== CELE_F12E12.11, DeHydrogenases, Short chain in Caenorhabditis elegans ==

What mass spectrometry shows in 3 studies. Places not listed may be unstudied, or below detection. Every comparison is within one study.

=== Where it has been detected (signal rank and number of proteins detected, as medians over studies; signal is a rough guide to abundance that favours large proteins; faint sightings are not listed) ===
- gonad; #800 of 2700 (1 study)
- young adult; #1300 of 4900 (1 study)

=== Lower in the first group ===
- whole adult Caenorhabditis elegans worms fed E. coli HT115; ncl-1 RNAi vs control RNAi at adult day 6: 1.7-fold (n=5)

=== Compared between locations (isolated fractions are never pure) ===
- Caenorhabditis elegans; gonad vs intestine: 7.7-fold higher (n=3)